## Small molecules identified in seitan (wheat gluten) by LC-MS/MS

Seitan, a food made from wheat (Triticum aestivum) gluten, was analysed by reversed-phase liquid chromatography with tandem mass spectrometry in positive ion mode. Compounds were named by matching fragment spectra to spectral libraries. Gluten proteins are unusually rich in glutamine and proline.

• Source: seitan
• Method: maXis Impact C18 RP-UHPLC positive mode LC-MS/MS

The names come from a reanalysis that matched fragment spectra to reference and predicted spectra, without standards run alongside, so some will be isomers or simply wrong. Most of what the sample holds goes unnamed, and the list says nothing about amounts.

• Adenine
• Guanine
• pyroGlu-Pro
• Tetrahydroharman-3-carboxylic acid
• Tryptophan
• Tyrosine
• Tyrosyl-proline

The proline-containing dipeptides pyroGlu-Pro and tyrosyl-proline fit the composition of gluten proteins. Tetrahydroharman-3-carboxylic acid is a beta-carboline that forms in processed foods from tryptophan and acetaldehyde.